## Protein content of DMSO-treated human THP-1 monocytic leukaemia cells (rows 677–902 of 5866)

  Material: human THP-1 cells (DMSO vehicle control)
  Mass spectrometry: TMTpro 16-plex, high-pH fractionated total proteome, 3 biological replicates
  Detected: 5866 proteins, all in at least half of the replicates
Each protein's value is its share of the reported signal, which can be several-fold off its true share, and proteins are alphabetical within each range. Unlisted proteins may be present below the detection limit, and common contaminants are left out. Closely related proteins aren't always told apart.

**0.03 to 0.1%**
ABCD3 (ATP-binding cassette sub-family D member 3); ABR (Active breakpoint cluster region-related protein); ACIN1 (Apoptotic chromatin condensation inducer in the nucleus); ACSL4 (Long-chain-fatty-acid--CoA ligase 4); ADH5 (Alcohol dehydrogenase class-3); ADK (Adenosine kinase); ADNP (Activity-dependent neuroprotector homeobox protein); AHCTF1 (Protein ELYS); AKAP1 (A-kinase anchor protein 1, mitochondrial); AKR1A1 (Aldo-keto reductase family 1 member A1); ALDH18A1 (Delta-1-pyrroline-5-carboxylate synthase); ANP32E (Acidic leucine-rich nuclear phosphoprotein 32 family member E); ANXA11 (Annexin A11); ANXA7 (Annexin A7); AP2A2 (AP-2 complex subunit alpha-2); ARHGAP45 (Rho GTPase-activating protein 45); ARHGEF6 (Rho guanine nucleotide exchange factor 6); ARID1A (AT-rich interactive domain-containing protein 1A); ARPC1B (Actin-related protein 2/3 complex subunit 1B); ARPC5 (Actin-related protein 2/3 complex subunit 5); ATAD2 (ATPase family AAA domain-containing protein 2); ATP6V1B2 (V-type proton ATPase subunit B, brain isoform); BCAP31 (B-cell receptor-associated protein 31); BLVRA (Biliverdin reductase A); BTF3 (Transcription factor BTF3); BZW2 (eIF5-mimic protein 1).
CAPN1 (Calpain-1 catalytic subunit); CARS1 (Cysteine--tRNA ligase, cytoplasmic); CBX5 (Chromobox protein homolog 5); CDC40 (Pre-mRNA-processing factor 17); CDC42 (Cell division control protein 42 homolog); CDK1 (Cyclin-dependent kinase 1); CENPF (Centromere protein F); CHAMP1 (Chromosome alignment-maintaining phosphoprotein 1); CHERP (Calcium homeostasis endoplasmic reticulum protein); CIAPIN1 (Anamorsin); CLIC4 (Chloride intracellular channel protein 4); COLGALT1 (Procollagen galactosyltransferase 1); COMT (Catechol O-methyltransferase); COPS2 (COP9 signalosome complex subunit 2); CORO7 (Coronin-7); CPSF2 (Cleavage and polyadenylation specificity factor subunit 2); CPSF3 (Cleavage and polyadenylation specificity factor subunit 3); CPT1A (Carnitine O-palmitoyltransferase 1, liver isoform); CUL3 (Cullin-3); DDX24 (ATP-dependent RNA helicase DDX24); DDX39B (Spliceosome RNA helicase DDX39B); DENND4A (C-myc promoter-binding protein); DHX29 (ATP-dependent RNA helicase DHX29); DIDO1 (Death-inducer obliterator 1); DKC1 (H/ACA ribonucleoprotein complex subunit DKC1); DLAT (Dihydrolipoyllysine-residue acetyltransferase component of pyruvate dehydrogenase complex, mitochondrial).
DNAJA1 (DnaJ homolog subfamily A member 1); DRG1 (Developmentally-regulated GTP-binding protein 1); EHD1 (EH domain-containing protein 1); EIF3I (Eukaryotic translation initiation factor 3 subunit I); EIF3M (Eukaryotic translation initiation factor 3 subunit M); EIF5 (Eukaryotic translation initiation factor 5); ELAC2 (Zinc phosphodiesterase ELAC protein 2); ELAVL1 (ELAV-like protein 1); EMC1 (ER membrane protein complex subunit 1); ERAP1 (Endoplasmic reticulum aminopeptidase 1); ETFB (Electron transfer flavoprotein subunit beta); FUS (RNA-binding protein FUS); GBF1 (Golgi-specific brefeldin A-resistance guanine nucleotide exchange factor 1); GGCT (Gamma-glutamylcyclotransferase); GLG1 (Golgi apparatus protein 1); GLRX3 (Glutaredoxin-3); GNB2 (Guanine nucleotide-binding protein G(I)/G(S)/G(T) subunit beta-2); GNL3 (Guanine nucleotide-binding protein-like 3); GOLGA3 (Golgin subfamily A member 3); GOLGB1 (Golgin subfamily B member 1); GRK2 (Beta-adrenergic receptor kinase 1); GRPEL1 (GrpE protein homolog 1, mitochondrial); GSTM3 (Glutathione S-transferase Mu 3); GSTO1 (Glutathione S-transferase omega-1); H1-5 (Histone H1.5); H3C1 (Histone H3.1).
H4C1 (Histone H4); HBS1L (HBS1-like protein); HMBS (Porphobilinogen deaminase); HP1BP3 (Heterochromatin protein 1-binding protein 3); HPRT1 (Hypoxanthine-guanine phosphoribosyltransferase); HSD17B10 (3-hydroxyacyl-CoA dehydrogenase type-2); IGF2BP2 (Insulin-like growth factor 2 mRNA-binding protein 2); ILKAP (Integrin-linked kinase-associated serine/threonine phosphatase 2C); IPO4 (Importin-4); IRF8 (Interferon regulatory factor 8); ITGAL (Integrin alpha-L); KIF15 (Kinesin-like protein KIF15); KPNA2 (Importin subunit alpha-1); KYNU (Kynureninase); LACTB2 (Endoribonuclease LACTB2); LIG1 (DNA ligase 1); LTA4H (Leukotriene A-4 hydrolase); MAGOH (Protein mago nashi homolog); MANF (Mesencephalic astrocyte-derived neurotrophic factor); MAPRE1 (Microtubule-associated protein RP/EB family member 1); MEF2D (Myocyte-specific enhancer factor 2D); MIA3 (Transport and Golgi organization protein 1 homolog); MRPS27 (Small ribosomal subunit protein mS27); NAP1L4 (Nucleosome assembly protein 1-like 4); NCAPD3 (Condensin-2 complex subunit D3); NCKAP1L (Nck-associated protein 1-like).
NIT2 (Omega-amidase NIT2); NLN (Neurolysin, mitochondrial); NMT1 (Glycylpeptide N-tetradecanoyltransferase 1); NUP107 (Nuclear pore complex protein Nup107); NUP155 (Nuclear pore complex protein Nup155); NUP54 (Nucleoporin p54); NUP88 (Nuclear pore complex protein Nup88); OS9 (Protein OS-9); OSBP (Oxysterol-binding protein 1); PARN (Poly(A)-specific ribonuclease PARN); PEBP1 (Phosphatidylethanolamine-binding protein 1); PECAM1 (Platelet endothelial cell adhesion molecule); PITPNB (Phosphatidylinositol transfer protein beta isoform); PKN1 (Serine/threonine-protein kinase N1); POGZ (Pogo transposable element with ZNF domain); POLA1 (DNA polymerase alpha catalytic subunit); POLDIP3 (Polymerase delta-interacting protein 3); POLR1A (DNA-directed RNA polymerase I subunit RPA1); PPCS (Phosphopantothenate--cysteine ligase); PPID (Peptidyl-prolyl cis-trans isomerase D); PPIE (Peptidyl-prolyl cis-trans isomerase E); PPP2R2A (Serine/threonine-protein phosphatase 2A 55 kDa regulatory subunit B alpha isoform); PPP6R3 (Serine/threonine-protein phosphatase 6 regulatory subunit 3); PPT1 (Palmitoyl-protein thioesterase 1); PRIM2 (DNA primase large subunit); PRP4K (Serine/threonine-protein kinase PRP4 homolog).
PRPF19 (Pre-mRNA-processing factor 19); PRPF3 (U4/U6 small nuclear ribonucleoprotein Prp3); PRRC2A (Protein PRRC2A); PSMA6 (Proteasome subunit alpha type-6); PSMC6 (26S proteasome regulatory subunit 10B); PSMD6 (26S proteasome non-ATPase regulatory subunit 6); PSME3 (Proteasome activator complex subunit 3); PSME4 (Proteasome activator complex subunit 4); PTK2B (Protein-tyrosine kinase 2-beta); PTPN1 (Tyrosine-protein phosphatase non-receptor type 1); PYGB (Glycogen phosphorylase, brain form); RAB11B (Ras-related protein Rab-11B); RAD21 (Double-strand-break repair protein rad21 homolog); RAN (GTP-binding nuclear protein Ran); RB1 (Retinoblastoma-associated protein); RBBP4 (Histone-binding protein RBBP4); RBM26 (RNA-binding protein 26); RCC1 (Regulator of chromosome condensation); RECQL (ATP-dependent DNA helicase Q1); RHOA (Transforming protein RhoA); RHOT2 (Mitochondrial Rho GTPase 2); RNF40 (E3 ubiquitin-protein ligase BRE1B); RPL10 (Large ribosomal subunit protein uL16); RPL17 (Large ribosomal subunit protein uL22); RPL19 (Large ribosomal subunit protein eL19); RPL6 (Large ribosomal subunit protein eL6).
RPS11 (Small ribosomal subunit protein uS17); RPS15 (Small ribosomal subunit protein uS19); RPS16 (Small ribosomal subunit protein uS9); RPS18 (Small ribosomal subunit protein uS13); RPS19 (Small ribosomal subunit protein eS19); RPS24 (Small ribosomal subunit protein eS24); RPS6KA1 (Ribosomal protein S6 kinase alpha-1); RRM2 (Ribonucleoside-diphosphate reductase subunit M2); RTCA (RNA 3'-terminal phosphate cyclase); RTCB (RNA-splicing ligase RtcB homolog); RUVBL2 (RuvB-like 2); SAMM50 (Sorting and assembly machinery component 50 homolog); SART3 (Spliceosome associated factor 3, U4/U6 recycling protein); SCAF11 (Protein SCAF11); SCAF8 (SR-related and CTD-associated factor 8); SEC24C (Protein transport protein Sec24C); SET (Protein SET); SF3A3 (Splicing factor 3A subunit 3); SLC25A24 (Mitochondrial adenyl nucleotide antiporter SLC25A24); SLC25A3 (Solute carrier family 25 member 3); SMS (Spermine synthase); SNRNP70 (U1 small nuclear ribonucleoprotein 70 kDa); SNRPA (U1 small nuclear ribonucleoprotein A); SNRPD2 (Small nuclear ribonucleoprotein Sm D2); SNX1 (Sorting nexin-1); SNX5 (Sorting nexin-5).
SRP54 (Signal recognition particle subunit SRP54); SRPRA (Signal recognition particle receptor subunit alpha); SRSF1 (Serine/arginine-rich splicing factor 1); SRSF11 (Serine/arginine-rich splicing factor 11); SRSF3 (Serine/arginine-rich splicing factor 3); STAT3 (Signal transducer and activator of transcription 3); STK10 (Serine/threonine-protein kinase 10); STRAP (Serine-threonine kinase receptor-associated protein); STXBP2 (Syntaxin-binding protein 2); SUGP2 (SURP and G-patch domain-containing protein 2); SUGT1 (Protein SGT1 homolog); TARDBP (TAR DNA-binding protein 43); TBL3 (Transducin beta-like protein 3); TCERG1 (Transcription elongation regulator 1); THOP1 (Thimet oligopeptidase); TIMM44 (Mitochondrial import inner membrane translocase subunit TIM44); TMED10 (Transmembrane emp24 domain-containing protein 10); TOR1AIP1 (Torsin-1A-interacting protein 1); TPX2 (Targeting protein for Xklp2); TRRAP (Transformation/transcription domain-associated protein); TXLNA (Alpha-taxilin); U2AF2 (Splicing factor U2AF 65 kDa subunit); UBE2L3 (Ubiquitin-conjugating enzyme E2 L3); UBR5 (E3 ubiquitin-protein ligase UBR5); UCHL5 (Ubiquitin carboxyl-terminal hydrolase isozyme L5); UFL1 (E3 UFM1-protein ligase 1).
USP10 (Ubiquitin carboxyl-terminal hydrolase 10); USP5 (Ubiquitin carboxyl-terminal hydrolase 5); UTP20 (Small subunit processome component 20 homolog); UTRN (Utrophin); VDAC3 (Non-selective voltage-gated ion channel VDAC3); VIRMA (Protein virilizer homolog); VPS4B (Vacuolar protein sorting-associated protein 4B); XPNPEP1 (Xaa-Pro aminopeptidase 1); YLPM1 (YLP motif-containing protein 1); YME1L1 (ATP-dependent zinc metalloprotease YME1L1); ZC3H15 (Zinc finger CCCH domain-containing protein 15); ZC3H18 (Zinc finger CCCH domain-containing protein 18); ZC3HAV1 (Zinc finger CCCH-type antiviral protein 1); ZFR (Zinc finger RNA-binding protein); ZNF638 (Zinc finger protein 638); ZYX (Zyxin); ZZEF1 (Zinc finger ZZ-type and EF-hand domain-containing protein 1).

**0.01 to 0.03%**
DUT (Deoxyuridine 5'-triphosphate nucleotidohydrolase, mitochondrial).